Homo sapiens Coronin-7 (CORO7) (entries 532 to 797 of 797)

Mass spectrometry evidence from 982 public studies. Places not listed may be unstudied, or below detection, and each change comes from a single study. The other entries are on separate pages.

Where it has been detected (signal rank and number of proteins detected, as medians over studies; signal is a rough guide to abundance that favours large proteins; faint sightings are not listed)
cerebral cortex [#3000 of 5500 (4 studies, 560 to 3500)]
cardiac microtissue [#2300 of 3300 (1 study)]
A549-hACE2 cells [#3300 of 6700 (1 study)]
cultured adipocytes [#3100 of 6000 (1 study)]
monocyte-derived mature dendritic cells (Homo sapiens with Human alphaherpesvirus 2) [#2500 of 3900 (1 study)]
cholangiocytes [#3500 of 7500 (1 study)]
temporal artery [#2600 of 4200 (1 study)]
mature monocyte-derived dendritic cells (Homo sapiens with human herpesvirus 2) [#2500 of 3800 (1 study)]
JHOC-5 cells [#3400 of 6900 (2 studies, 2600 to 4100)]
DAOY cells [#3400 of 7000 (1 study)]
substantia nigra [#3000 of 5200 (1 study)]
dental pulp stem cells [#2700 of 4400 (1 study)]
Huh7 cells (Homo sapiens with MERS coronavirus) [#3400 of 6900 (1 study)]
astrocytes (Homo sapiens with Severe acute respiratory syndrome coronavirus 2) [#3100 of 5600 (1 study)]
skin tumor [#3400 of 6500 (1 study)]
iPS cells [#3600 of 7100 (2 studies, 2400 to 4700)]
cerebellum [#2700 of 3900 (1 study)]
AC16 cells [#3400 of 6500 (2 studies, 3000 to 3900)]
HFFF-TERT fibroblasts (Homo sapiens with human cytomegalovirus) [#3300 of 5800 (1 study)]
HFF-1 cells [#3500 of 6500 (2 studies, 1900 to 5100)]
BT40 cells [#3000 of 4600 (1 study)]
liver spheroids [#3400 of 5900 (1 study)]
astrocytes (Homo sapiens with Human immunodeficiency virus 1 with Severe acute respiratory syndrome coronavirus 2) [#3300 of 5600 (1 study)]
22Rv1 cells [#3600 of 6700 (3 studies, 1300 to 3900)]
HCC1937 cells [#2800 of 4100 (1 study)]
Huh7 cells [#3900 of 7600 (7 studies, 3700 to 4700)]
U-87 MG cells [#3900 of 7900 (2 studies, 2500 to 5400)]
induced hepatocytes [#3400 of 5900 (1 study)]
PANC-1 cells [#3800 of 7200 (4 studies, 300 to 5400)]
soleus muscle [#3400 of 5800 (1 study)]
A549 cells (Homo sapiens with Influenza A virus) [#3700 of 7100 (4 studies, 2500 to 5200)]
hTERT RPE-1 cells [#3900 of 7800 (2 studies, 3600 to 4200)]
HFFF2 cells (Homo sapiens with Human betaherpesvirus 5) [#3700 of 6800 (1 study)]
HBEC3-KT cells [#3000 of 4600 (1 study)]
iPSC-derived cardiomyocyte differentiation culture [#3000 of 4400 (1 study)]
BLM cells [#3900 of 7700 (1 study)]
LNCaP cells [#3600 of 6500 (4 studies, 2800 to 3900)]
Panc 10.05 cells [#3300 of 5500 (1 study)]
IMR-90 cells [#4200 of 8500 (1 study)]
Calu-3 cells (Homo sapiens with Severe acute respiratory syndrome coronavirus 2) [#3900 of 7400 (2 studies, 2900 to 4900)]
SK-OV-3 cells [#3200 of 4900 (1 study)]
TIG-3 cells [#3700 of 6700 (1 study)]
A375R cells [#3500 of 5600 (1 study)]
synovial fibroblasts [#3600 of 6000 (1 study)]
A549-ACE2 cells (Homo sapiens with Severe acute respiratory syndrome-related coronavirus) [#3500 of 5700 (1 study)]
ES-2 cells [#3300 of 4800 (1 study)]
293T cells (Homo sapiens with Severe acute respiratory syndrome coronavirus 2) [#4100 of 7600 (1 study)]
VL-17A cells [#3700 of 6100 (1 study)]
293T cells [#4100 of 7600 (1 study)]
PNT1A cells [#3400 of 5300 (1 study)]
2-cell embryo [#3700 of 6100 (1 study)]
EGI-1 cells [#3600 of 5800 (1 study)]
A549 cells (Homo sapiens with Influenza B virus) [#3500 of 5300 (1 study)]
KM12 cells [#4000 of 6700 (1 study)]
Huh7 cells (Homo sapiens with SARS coronavirus) [#3900 of 6500 (1 study)]
CaOV3 cells [#3500 of 5000 (1 study)]
Huh7 cells (Homo sapiens with Severe acute respiratory syndrome coronavirus 2) [#4500 of 7600 (1 study)]
HFFF2 cells [#4300 of 6700 (1 study)]
valve interstitial cells [#4700 of 7600 (1 study)]
1BR3-hTERT cells [#4700 of 7400 (1 study)]
OV231 cells [#4700 of 7200 (1 study)]
mammary xenograft tumor (Homo sapiens with Mus musculus) [#5000 of 8100 (1 study)]
Calu-3 cells [#5100 of 7400 (1 study)]
NCI-H1975 cells [#5500 of 7900 (1 study)]

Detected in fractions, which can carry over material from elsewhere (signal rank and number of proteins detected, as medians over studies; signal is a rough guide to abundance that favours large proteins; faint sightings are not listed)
primary NK cells, extracellular vesicles [#99 of 1700 (1 study)]
breast adipose tissue, extracellular vesicles [#350 of 2300 (1 study)]
neutrophils, cytosol [#300 of 1500 (1 study)]
HL-60 cells, nucleus [#290 of 1300 (1 study)]
iPSC-derived cortical neurons, insoluble fraction [#510 of 3200 (1 study)]
HAP1 cells, mitochondria [#470 of 2700 (1 study)]
MM.1S cells, cell surface [#490 of 2900 (1 study)]
HepG2 cells, mitochondria [#380 of 1700 (1 study)]
HEK293 cells, mitochondria [#670 of 4800 (4 studies, 390 to 1200)]
KE-37 cells, centrosomes [#570 of 3000 (1 study)]
fetal cortex cerebroids, insoluble extracellular matrix fraction [#530 of 2500 (1 study)]
HBEC34-KT cells, culture medium [#800 of 5000 (1 study)]
cerebral cortex, microvessels [#890 of 6100 (1 study)]
Jurkat cells, extracellular vesicles [#800 of 4600 (1 study)]
AMO-1 cells, cell surface [#700 of 3400 (1 study)]
SH-SY5Y cells, mitochondria [#670 of 3000 (1 study)]
LAPC-4 cells, extracellular vesicles [#1000 of 5600 (1 study)]
frontal cortex, sarkosyl-insoluble fraction [#620 of 2100 (1 study)]
HEK293T cells, mitochondria [#730 of 2800 (1 study)]
neuroblastoma xenograft, plasma membrane [#1000 of 4400 (1 study)]
BLaER1 cells, chromatin [#1100 of 4800 (1 study)]
naive pluripotent stem cells, chromatin [#1200 of 5600 (1 study)]
HEK293 cells, cytosol [#1000 of 3500 (1 study)]
metastatic melanoma tissue, extracellular vesicles [#1400 of 6000 (1 study)]
angular gyrus, sarkosyl-insoluble fraction [#1700 of 7500 (1 study)]
K562 cells, NP-40-soluble fraction [#1500 of 5400 (1 study)]

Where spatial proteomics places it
mitochondrion (UniProt gives Golgi and cytoplasmic vesicle) [MRC-5 cells, fibroblasts, U2OS cells]
cytosol [U2OS cells, Flp-In 293 cells, HEK293 cells, iNeurons, A549 cells]

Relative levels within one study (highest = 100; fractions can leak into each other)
haematopoietic and lymphoid cancer cell lines 100, kidney cancer cell lines 45, large intestine cancer cell lines 39, skin cancer cell lines 35, down to central nervous system cancer cell lines 21
SKM-1 cells 100, OCI-AML2 cells 73, OCI-AML5 cells 72, KG-1a cells 69, down to HEL92.1.7 cells 9
G-361 cells 100, A375 cells 78, RPMI-7951 cells 62, SK-MEL-3 cells 59, down to SK-MEL-1 cells 39
SUP-B15 cells 100, COG-LL-394h cells 97, MOLT-17 cells 89, TALL-104 cells 78, down to MHH-CALL-2 cells 32
COR-L24 cells 100, TT cells 77, SU.86.86 cells 35, KYSE-270 cells 34
HUVEC 100, iPSC-derived endothelial cells 57, induced pluripotent stem cells 24
Jurkat cells 100, HEK293T cells 66, CAL-33 cells 37, SK-N-AS cells 37
stromal vascular fraction 100, white adipose tissue 90, adipocytes 31
HEK293T cells 100, U2OS cells 87, RPE1 cells 45, HCT116 cells 28
PLC/PRF/5 cells 100, SNU-387 cells 77, HuH-1 cells 58, HuH-6 cells 51, down to HLE cells 11
K562 cells 100, MCF7 cells 98, A431 cells 93, Jurkat cells 92, down to NCI-H1975 cells 11
MIA PaCa-2 cells 100, AsPC-1 cells 79, SW1990 cells 57, PANC-1 cells 28, down to HPAC cells 8
Jurkat cells 100, MCF7 cells 93, K562 cells 89, RKO cells 75, down to A549 cells 5
PLC/PRF/5 cells 100, SNU-387 cells 77, PH5CM-LTb1 cells 63, HuH-1 cells 58, down to HLE cells 11
fractions of neural stem cells: cytosol 100, whole 82, nucleus 39
NOMO-1 cells 100, K562 cells 62, MOLM-16 cells 17
fractions of HEK293T cells: whole 100, microsomes 64, REEP5-positive ER membrane vesicles 54
fractions of MDA-MB-231 cells: small extracellular vesicles 100, blebbisomes 53, large extracellular vesicles 49, motile vesicles 44

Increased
dBET6-resistant vs parental, in human A1847 ovarian cancer cells: 1.6-fold (n=4)
dexamethasone (1 µM, 48 h) vs untreated, in human A549 lung adenocarcinoma cells: 1.6-fold (n=4)
osteogenic induction for 14 days vs growth medium (day 0), control shRNA cells, in human ASC/TERT1 adipose-derived mesenchymal stem cells carrying a control shRNA vector: 1.7-fold (n=3)
SARS-CoV-2 infection (24 h) vs mock, in human Calu-3 cells: 1.3-fold (n=3)
hESC-macrophage engraftment vs no macrophages, day 3, in engineered cardiac microtissues from human embryonic stem cell-derived cardiomyocytes and fibroblasts: 1.7-fold (n=7)
cortical organoids (IDMA medium) vs undifferentiated iPSCs, in 10-week cortical organoids differentiated from human induced pluripotent stem cells vs human induced pluripotent stem cells (UCLiOO017-A-1 line): 2.6-fold (n=3)
cortical organoids (BrainPhys medium) vs undifferentiated iPSCs, in 10-week cortical organoids differentiated from human induced pluripotent stem cells vs human induced pluripotent stem cells (UCLiOO017-A-1 line): 3.2-fold (n=3)
14 days of differentiation (PBS) vs undifferentiated, in human neural stem cells differentiated in culture for 14 days vs human neural stem cells in culture: 2.1-fold (n=3)
active eosinophilic esophagitis vs controls without active disease, in esophageal biopsies from people: 2.5-fold (n=15)
doxycycline-induced EWSR1-ERG knockdown vs untreated, in human EW-3 Ewing sarcoma cells with doxycycline-inducible EWSR1-ERG shRNA: 1.8-fold (n=3)
5 µM FRB44 vs untreated, in patient-derived GNS166 glioma stem cells cultured as adherent neural stem cell cultures: 2.1-fold (n=4)
5 µM FRB56 vs untreated, in patient-derived GNS166 glioma stem cells cultured as adherent neural stem cell cultures: 1.9-fold (n=4)
gefitinib-resistant HCC827/GR vs parental HCC827, in human HCC827 lung adenocarcinoma cells: 2.3-fold (n=3)
OX40L overexpression vs wild type, in human HEK293T cells: 1.5-fold (n=4)
MG132 vs DMSO in cysteine-free medium, in human HEK293T cells: 1.7-fold (n=4)
induced hepatocytes vs iPSCs, both control, in induced hepatocytes differentiated from human iPSCs in culture vs human induced pluripotent stem cells: 2.4-fold (n=5)
Ngn2-induced neurons (18 days) vs hiPSCs, in human hiPSC-derived Ngn2-induced neurons vs human hiPSCs: 5.7-fold (n=2)
day 2 vs day 0 of neuronal differentiation, in H9 human embryonic stem cells differentiating into induced neurons by NGN2 induction: 1.7-fold (n=2)
day 4 vs day 0 of neuronal differentiation, in H9 human embryonic stem cells differentiating into induced neurons by NGN2 induction: 1.8-fold (n=2)
day 6 vs day 0 of neuronal differentiation, in H9 human embryonic stem cells differentiating into induced neurons by NGN2 induction: 2.4-fold (n=2)
day 8 vs day 0 of neuronal differentiation, in H9 human embryonic stem cells differentiating into induced neurons by NGN2 induction: 2.9-fold (n=2); this study has 2 more such comparisons
9 days of differentiation vs undifferentiated iPSCs, in human iPSC-derived NGN2-induced glial-free excitatory neurons (igNeurons) differentiated from iPSCs: 6.9-fold (n=3)
day 40 neurons vs undifferentiated iPSCs, in human iPSC-derived NGN2-induced glial-free excitatory neurons (igNeurons) differentiated from iPSCs: 2.9-fold (n=3)
day 7 of neuronal induction vs undifferentiated iPSCs, in human iPSC-derived cells carrying doxycycline-inducible NGN2, cultured feeder-free: 10-fold (n=3)
day 14 of neuronal induction vs undifferentiated iPSCs, in human iPSC-derived cells carrying doxycycline-inducible NGN2, cultured feeder-free: 8-fold (n=3)
aneurysm tissue without thrombus vs control aorta, in infrarenal abdominal aorta tissue from human adults: 8.2-fold (n=5)
TNFα and IL-1β stimulation (14 days) vs unstimulated, in small extracellular vesicles from the supernatant of human iPSC-derived astrocytes: 1.7-fold (n=5)
iPSC-derived endothelial cells (day 21) vs undifferentiated iPSCs, in human iPSC-derived endothelial cells vs human induced pluripotent stem cells: 2.5-fold (n=3)
day 17 of differentiation vs day 0, in human induced pluripotent stem cells differentiated into keratinocytes in culture: 1.9-fold (n=5)
ATP6V1E1 knockdown vs non-targeting control, in lysosomes isolated by Lyso-IP from human K562 CRISPRi cells (total lysosomal extract): 1.4-fold (n=3)
chromophobe renal cell carcinoma tumour vs adjacent healthy kidney tissue, in adjacent non-tumour kidney tissue from patients with chromophobe renal cell carcinoma: quantified only in chRCC tumour (n=10)
differentiation day 1 (24 h) vs proliferating myoblasts (day -1), in immortalized human KM155C25 skeletal muscle satellite cells: 1.3-fold (n=3)
differentiation day 2 (48 h) vs proliferating myoblasts (day -1), in immortalized human KM155C25 skeletal muscle satellite cells: 1.8-fold (n=3)
differentiation day 3 (72 h) vs proliferating myoblasts (day -1), in immortalized human KM155C25 skeletal muscle satellite cells: 2.5-fold (n=3)
differentiation day 4 (96 h) vs proliferating myoblasts (day -1), in immortalized human KM155C25 skeletal muscle satellite cells: 2.6-fold (n=3)
lymphocyte-rich hepatocellular carcinoma vs adjacent normal tissue, in formalin-fixed paraffin-embedded liver tissue from patients with hepatocellular carcinoma: 1.7-fold (n=13)
day 15 of differentiation vs day 0, wild type, in human LUHMES cells differentiated towards neurons in culture: 5.6-fold (n=3)
palbociclib (7 days) vs DMSO, in serum-containing medium, in human MDA-MB-231 breast cancer cells: 1.6-fold (n=2)
palbociclib (7 days) vs DMSO, serum-free medium for the last 24 h, in human MDA-MB-231 breast cancer cells: 1.4-fold (n=3)
JPH203 vs untreated, in human MIA PaCa-2 pancreatic cancer cells: 1.4-fold (n=3)
PMA (96 h) vs untreated, in human MO3.13 oligodendroglial cell line: 3.6-fold (n=3)
PMA vs untreated, in human MO3.13 oligodendroglial cell line: 4.3-fold (n=3)
differentiation time point 10 vs time point 1, in human iPSC-derived patterned motor neurons: 4.8-fold (n=2)
differentiation medium vs proliferation medium, in immortalized human skeletal muscle cells (7304.1 line) in differentiation medium vs immortalized human skeletal muscle cells (7304.1 line) in proliferation medium: 2-fold (n=3)
day 10 vs day 1 of differentiation, without IGF1, in primary human myotubes differentiated in culture from skeletal muscle myoblasts in serum-free medium: 4.5-fold (n=4)
day 10 vs day 1 of differentiation, with IGF1, in primary human myotubes differentiated in culture from skeletal muscle myoblasts in serum-free medium: 3.1-fold (n=4)
pancreatoblastoma vs normal, in formalin-fixed paraffin-embedded pancreas tissue from people: 3-fold (n=9)
pancreatic ductal adenocarcinoma vs normal, in formalin-fixed paraffin-embedded pancreas tissue from people: 3.1-fold (n=9)
5 uM brequinar (7 days) vs DMSO, in human PaTu-8902 pancreatic cancer cells: 1.3-fold (n=3)
day 3 vs day 0 of neuronal induction, 2D culture, in human ReNcell neural stem cells differentiated into neurons: 1.5-fold (n=2)
palbociclib alone (enlarged) vs palbociclib plus Torin1 for 6 days, in human RPE1 cells arrested in G1 with palbociclib: 1.5-fold (n=3)
differentiated vs undifferentiated, wild type, in human SH-SY5Y neuroblastoma cells: 1.8-fold (n=3)
FT671 vs DMSO, undifferentiated, in human SH-SY5Y neuroblastoma cells: 1.5-fold (n=3)
differentiation for 10 days vs undifferentiated, wild type, in human SH-SY5Y neuroblastoma cells: 1.6-fold (n=3)
2 days after wounding vs 1 day after wounding, in full-thickness skin biopsies from leg wounds of healthy older adults: 1.4-fold (n=14)
7 days after wounding vs 1 day after wounding, in full-thickness skin biopsies from leg wounds of healthy older adults: 1.4-fold (n=14)
periprosthetic joint infection vs non-infectious arthroplasty failure, in sonicate fluid from arthroplasty components removed at revision surgery from people: 2.7-fold (n=24)
SW620 vs SW480 cells, in human SW620 colorectal adenocarcinoma cells vs human SW480 colorectal adenocarcinoma cells: 1.5-fold (n=3)
day 60 vs day 40, in intact dorsal forebrain-enriched telencephalic organoids grown from human H9 embryonic stem cells: 1.4-fold (n=3)
Sertoli cell only syndrome vs obstructive azoospermia with normal spermatogenesis, in formalin-fixed paraffin-embedded testis biopsies from men with azoospermia: 1.8-fold (n=9)
prostratin vs untreated, in human U937 promonocytic cells: 1.3-fold (n=3)
etoposide-resistant WERI-ETOR vs parental WERI-RB1, in human WERI-RB1 retinoblastoma cells: 1.6-fold (n=5)

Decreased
22Rv1 prostate cancer cells vs benign RWPE-1 cells, both in MEM, in human 22Rv1 prostate cancer cells vs human RWPE-1 benign prostate epithelial cells: 1.6-fold (n=3)
term vs second trimester gestation, in extracellular vesicles isolated from human amniotic fluid: 1.8-fold (n=6)
HIV-1 and SARS-CoV-2 co-infection vs mock, in primary human brain astrocytes cultured from healthy cortical tissue: 1.5-fold (n=3)
EBV infection (2 days) vs uninfected, in primary B cells isolated from human peripheral blood and cultured: 1.3-fold (n=3)
ARDS vs healthy control, in sorted CD14++CD16- classical blood monocytes of adults: 2.8-fold (n=4)
BT-549 triple-negative breast cancer cells vs non-tumorigenic MCF-10A cells, in human BT-549 breast cancer cells vs human MCF-10A breast epithelial cells: 3.1-fold (n=9)
3D culture vs 2D culture, in human C3A hepatocellular carcinoma cells: 1.6-fold (n=3)
96 h after BCR stimulation vs before stimulation, in primary chronic lymphocytic leukemia B cells from peripheral blood of patients, cultured ex vivo: 1.5-fold (n=6)
FBL knockdown vs scrambled control, 48 h, in cultured human cells: 1.3-fold (n=3)
FBL knockdown vs scrambled control, 96 h, in cultured human cells: 1.4-fold (n=3)
STIL vs FOXJ1-negative epithelium, in laser-microdissected epithelial cells from human fallopian tube lesions and high-grade serous carcinoma: 1.7-fold (n=8)
invasive carcinoma vs FOXJ1-negative epithelium, in laser-microdissected epithelial cells from human fallopian tube lesions and high-grade serous carcinoma: 2.4-fold (n=6)
BRG1 knockout after 8 months vs early time point, in human HCT116 colorectal cancer cells: 1.6-fold (n=2)
FLAG-UPF3A overexpression vs wild type, in human HEK293 cells: 1.6-fold (n=4)
MRPS31 knockout vs wild type, in human HEK293 cells: 1.7-fold (n=4)
narciclasine (24 h) vs DMSO, in human HMC3 microglial cells: 1.7-fold (n=3)
miR-940 overexpression vs control pre-miR transfection, in human HT-1080 fibrosarcoma cells: quantified only in control miR (n=4)
25 µM mitragynine (24 h) vs DMSO vehicle, in human HT-29 colorectal adenocarcinoma cells: 1.8-fold (n=5)
chronic BRAF-inhibitor resistant vs parental, both DMSO-treated, in human K029A melanoma cells: 3-fold (n=3)
imatinib-resistant ImR vs parental K562, both drug-free, in human K562 chronic myeloid leukemia cells and their imatinib-resistant derivative ImR: 1.5-fold (n=4)
LNCaP prostate cancer cells vs benign RWPE-1 cells, both in MEM, in human LNCaP prostate cancer cells vs human RWPE-1 benign prostate epithelial cells: 2.8-fold (n=3)
100 nM crenolanib vs DMSO control, in extracellular vesicles secreted by human MOLM-14 acute myeloid leukemia cells: 1.3-fold (n=3)
10 nM crenolanib plus 50 nM HPI-1 vs DMSO control, in extracellular vesicles secreted by human MOLM-14 acute myeloid leukemia cells: 1.4-fold (n=3)
long-term zinc treatment vs untreated, in human PC-3 prostate cancer cells: 1.7-fold (n=3)
PC3 prostate cancer cells vs benign RWPE-1 cells, both in MEM, in human PC3 prostate cancer cells vs human RWPE-1 benign prostate epithelial cells: 3.1-fold (n=3)
primary ciliary dyskinesia vs cystic fibrosis before therapy, in sputum of adults and adolescents: 1.6-fold (n=29)
ELX/TEZ/IVA treatment vs baseline before treatment, in sputum of people with cystic fibrosis: 1.8-fold (n=23)
oxaliplatin vs untreated, both with scramble siRNA, in human SW620 colorectal cancer cells: quantified only in siScramble (n=3)
chronic vs acute stimulation at day 6, in in vitro stimulated primary human T cells: 1.8-fold (n=3)
chronic vs acute stimulation at day 8, in in vitro stimulated primary human T cells: 4.3-fold (n=3)
TBXT-inhibiting DARPin D4 vs control DARPin E3_5, both with non-targeting sgRNA, in human UM-Chor1 chordoma cells expressing Cas9: 1.5-fold (n=3)

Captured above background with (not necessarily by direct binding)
nanoparticle set A enrichment vs no nanoparticles, in human cerebrospinal fluid peptides in the flow-through of mixed-mode anion exchange glycopeptide enrichment: quantified only in Nanoparticle A (n=2)
nanoparticle set B enrichment vs no nanoparticles, in human cerebrospinal fluid peptides in the flow-through of mixed-mode anion exchange glycopeptide enrichment: quantified only in Nanoparticle B (n=2)
TurboID-KCNK3 pull-down vs YFP or empty-vector control, in streptavidin pull-downs of biotinylated proteins from human cells expressing TurboID constructs: quantified only in TurboID-KCNK3 (n=4)
biotin labeling vs no biotin, both after bafilomycin A1 pretreatment, in streptavidin pull-downs from human cells expressing miniTurbo-OPTN-GFP: 35-fold (n=4)
TurboID-PARP7 pull-down vs parental cells without TurboID, in streptavidin pull-downs of biotinylated proteins from human HAP1 cells: quantified only in TurboID-PARP7 (n=3)
miniTurbo-NEDD4-1 proximity labeling vs miniTurbo alone, in streptavidin pull-downs of biotinylated proteins from human T-REx Flp-In HEK293 cells expressing Flag-miniTurbo: quantified only in NEDD4-1 bait (n=2)
RNPS1 C-terminal deletion-TurboID vs NLS-TurboID control, in streptavidin pull-downs of biotinylated proteins from human HEK293 Flp-In T-REx cells expressing FLAG-TurboID constructs: 2.3-fold (n=4)
RNPS1 RRM-TurboID vs NLS-TurboID control, in streptavidin pull-downs of biotinylated proteins from human HEK293 Flp-In T-REx cells expressing FLAG-TurboID constructs: 2.1-fold (n=4)
TurboID-CFTR WT pull-down vs non-transfected cells, in streptavidin pull-downs of biotinylated proteins from human HEK293 cells: quantified only in TurboID-CFTR WT (n=4)
TurboID-SCAPER pull-down vs untagged cells, both with combretastatin A4, in streptavidin pull-downs of biotinylated proteins from human Flp-In T-REx HEK293 cells: 5.4-fold (n=2)
HA-miniTurboID-DPP9 pull-down vs DPP9 knockout cells without bait, in streptavidin pull-downs of biotinylated proteins from human HEK293 DPP9 knockout Flp-In T-REx cells: quantified only in mTB-DPP9 bait (n=3)
HA-miniTurboID-DPP9 S730A pull-down vs cells without bait, both with thapsigargin, in streptavidin pull-downs of biotinylated proteins from human HEK293 DPP9 knockout Flp-In T-REx cells: quantified only in mTB-DPP9 S730A bait (n=2)
TwinStrep-AMPK alpha1 pull-down vs vector control pull-down, in Strep affinity pull-downs from human HEK293T cells: 5.5-fold (n=3)
miniTurbo-CSNK1G1 (30 min biotin) vs miniTurbo-V5 alone (60 min biotin), in streptavidin pull-downs from human HEK293T cells: quantified only in CK1γ1 bait (n=3)
wild-type ZFP36L1-APEX2 pull-down vs GFP-APEX2 control, in streptavidin pull-downs of APEX2-labelled proteins from human HEK293T cells expressing APEX2 fusion constructs: 2.5-fold (n=3)
TurboID::SQSTM1 pull-down vs TurboID alone, in streptavidin pull-downs of biotinylated proteins from human HEK-293T cells transduced with lentiviral constructs: 7.6-fold (n=4)
split TurboID tau repeat domain proximity labeling vs mock transfection, in streptavidin pull-downs of biotinylated proteins from human HEK293T cells: quantified only in split TurboID TauRD (n=6)
TOMM22-FLAG pull-down vs empty vector pull-down, in anti-FLAG pull-downs from mitochondria of human HEK293T cells: 3.9-fold (n=4)
TOMM22-FLAG pull-down vs empty vector pull-down, both after tBu-PhoX crosslinking, in anti-FLAG pull-downs from mitochondria of human HEK293T cells: 6.3-fold (n=5)
IFNAR2-TurboID vs Lyn11-GFP-TurboID, both with IFN-α2 for 20 min, in streptavidin pull-downs of biotinylated proteins from human MRC-5/hTERT lung fibroblasts expressing TurboID fusions: 6.8-fold (n=3)
MFN2 pull-down vs IgG control pull-down, in wild-type cells, in anti-MFN2 immunoprecipitations from human MShef11 embryonic stem cells vs anti-IgG control immunoprecipitations from human MShef11 embryonic stem cells: 3-fold (n=3)

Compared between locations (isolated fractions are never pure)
primary adipocytes vs stromal vascular fraction, in Homo sapiens: 3.3-fold lower (n=7)
immune-enriched vs tumor-enriched cellular neighborhood, in archival FFPE triple-negative breast cancer tissue, laser-microdissected cellular neighborhoods: 6.6-fold higher (n=4)
nucleus vs cytosol, resting cells, in Homo sapiens CD4+ T cells: 2.4-fold lower (n=3)
membrane/organelle fraction vs cytosol, resting cells, in Homo sapiens CD4+ T cells: 1.8-fold lower (n=3)
CD8+ T cells vs B cells, in Homo sapiens: 2.7-fold higher (n=4)
FOXJ1-positive vs FOXJ1-negative epithelium, in laser-microdissected epithelial cells from human fallopian tube lesions and high-grade serous carcinoma: 2.4-fold higher (n=25)
microsomes vs cell lysate, in human HEK293T cells expressing cleavable epitope-tagged REEP5: 1.6-fold lower (n=3)
HLE cells vs PH5CH hepatocytes, in Homo sapiens: 3.7-fold lower (n=3)
HUVECs vs iPSCs, in Homo sapiens: 4.1-fold higher (n=3)
30,000 g pellet vs 10,000 g pellet, in extracellular vesicles from conditioned medium of human Jurkat cells: 1.7-fold higher (n=3)
100,000 g pellet vs 10,000 g pellet, in extracellular vesicles from conditioned medium of human Jurkat cells: 2.3-fold higher (n=3)
KURAMOCHI vs OVSAHO cells, in Homo sapiens: 4.5-fold higher (n=6)
KURAMOCHI vs CAOV3 cells, in Homo sapiens: 2-fold higher (n=6)
CD44-negative GLAST-negative oligodendrocyte-like cells vs CD44-positive GLAST-positive astrocyte-like cells, in sorted cells of the IDH1-mutant astrocytoma-derived line LGG275 after growth factor withdrawal: 2-fold higher (n=3)
low-density vs normal-density neutrophils, both from G-CSF-treated donors, in Homo sapiens: 1.6-fold lower (n=6)
MoVes vs small EVs, in extracellular vesicles from human MDA-MB-231 breast cancer cells: 2.1-fold lower (n=3)
nucleus vs whole cell input, in human neural stem cells: 2-fold lower (n=4)
nucleus vs cytosol, in human neural stem cells: 2.6-fold lower (n=4)
hSYN1::dTomato+ neurons vs SOX2::EGFP+ progenitors at day 40, in Homo sapiens: 1.7-fold higher (n=3)
hSYN1::dTomato+ neurons vs SOX2::EGFP+ progenitors at day 60, in Homo sapiens: 1.8-fold higher (n=3)
hSYN1::dTomato+ neurons vs SOX2::EGFP+ progenitors at day 90, in Homo sapiens: 1.4-fold higher (n=3)
islets vs exocrine tissue, non-pregnant, in Homo sapiens: 3.4-fold higher (n=6)
small extracellular vesicles vs cell lysate, in human SW620 colorectal cancer cells: quantified only in SW620 sEV (n=3)
large extracellular vesicles vs cell lysate, in human SW620 colorectal cancer cells: quantified only in SW620 lEV (n=3)
fibroblast-like synoviocytes vs mesenchymal stromal cells, in Homo sapiens: 2-fold lower (n=5)

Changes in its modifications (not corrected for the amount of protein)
S21 phosphorylation (P57737): 10% serum (10 min) vs untreated, in human cardiac myocytes (HCM) in culture: 2.8-fold lower (n=4)
S21 phosphorylation (P57737): 10% serum (10 min) vs untreated, in human ML-1 cells: 1.9-fold lower (n=4)
S21 phosphorylation (P57737): M2a (M-CSF, then IL-4 and IL-13) vs M1 (GM-CSF, then LPS and IFN-γ), in primary human monocyte-derived macrophages differentiated in vitro from blood CD14+ monocytes: 3-fold higher (n=4)
S21 phosphorylation (P57737): USP7 inhibitor (2 h) vs untreated, in human retinal pigment epithelial cells: 1.3-fold higher (n=3)
S21 phosphorylation (P57737): USP7 inhibitor (4 h) vs untreated, in human retinal pigment epithelial cells: 1.6-fold higher (n=2)
S21 phosphorylation (P57737): LB-100 (4 µM, 12 h) vs untreated, in human SW-480 colorectal adenocarcinoma cells: 4.6-fold higher (n=4)
S462 phosphorylation (P57737): activation for 6 h vs unstimulated, in human Jurkat T cells: 1.9-fold lower (n=3)
S462 phosphorylation (P57737): 10% serum (10 min) vs untreated, in human ML-1 cells: 2.2-fold higher (n=4)
S465 phosphorylation (P57737): 10% serum (10 min) vs untreated, in human BT-474 cells: 5.7-fold lower (n=4)
S465 phosphorylation (P57737): 10% serum (10 min) vs untreated, in human ML-1 cells: 3-fold higher (n=4)
S465 phosphorylation (P57737): USP7 inhibitor (2 h) vs untreated, in human retinal pigment epithelial cells: 1.5-fold higher (n=3)
S465 phosphorylation (P57737): USP7 inhibitor (4 h) vs untreated, in human retinal pigment epithelial cells: 1.6-fold higher (n=2)
S465 phosphorylation (P57737): okadaic acid vs untreated, in human retinal pigment epithelial cells: 3.3-fold higher (n=3)
S879 phosphorylation (P57737): Prostetin (250 nM, 1 h) vs DMSO, both stimulated with bFGF, in human D425 medulloblastoma cells: 1.4-fold lower (n=3)
S879 phosphorylation (P57737): 10% serum (10 min) vs untreated, in human DLD-1 cells: 4.7-fold higher (n=4)
S879 phosphorylation (P57737): 10% serum (10 min) vs untreated, in human ML-1 cells: 9.9-fold higher (n=4)
S915 phosphorylation (P57737): vvDD-IL2 vaccinia virus infection vs mock, in human PANC-1 pancreatic carcinoma cells: 1.5-fold higher (n=4)